Title: Sus scrofa Small ribosomal subunit protein mS40 (MRPS18B)

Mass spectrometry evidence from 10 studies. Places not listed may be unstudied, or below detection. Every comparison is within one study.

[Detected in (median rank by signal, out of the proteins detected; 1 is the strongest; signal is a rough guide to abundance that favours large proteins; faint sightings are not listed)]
liver: #2300 of 5600 (1 study)
duodenum: #1800 of 3500 (1 study)
right ventricle: #2300 of 5000 (1 study)
anterior pituitary cells: #2600 of 6400 (1 study)
granulosa cells: #2200 of 4300 (1 study)
jejunum: #2000 of 3500 (1 study)
heart left ventricle: #2200 of 3500 (1 study)
left ventricle: #2600 of 5000 (1 study)
left atrium: #2700 of 5200 (1 study)
right atrium: #2800 of 5200 (1 study)
longissimus dorsi muscle: #3000 of 5100 (1 study)
pancreas: #3700 of 6500 (2 studies, 3000 to 4400)
pancreatic ductal organoids: #4200 of 8300 (1 study)

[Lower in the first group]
6 months vs 0 months old, large-body Lijiang pigs, in longissimus dorsi muscle of large-body Lijiang pigs: quantified only in large 0 mo (n=3)